== HTATSF1 – 17S U2 SnRNP complex component HTATSF1 in Bos taurus [A0A3Q1ML81] ==

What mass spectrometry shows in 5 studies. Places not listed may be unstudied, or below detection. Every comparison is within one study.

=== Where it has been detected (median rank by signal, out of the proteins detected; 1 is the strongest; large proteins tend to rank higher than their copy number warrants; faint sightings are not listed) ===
• myoblasts  no. 1400 of 4800 (1 study)
• anterior pituitary  no. 1500 of 3800 (1 study)
• testis  no. 1600 of 4400 (1 study)
• arcuate nucleus  no. 1800 of 4300 (1 study)
• kidney  no. 3200 of 5200 (1 study)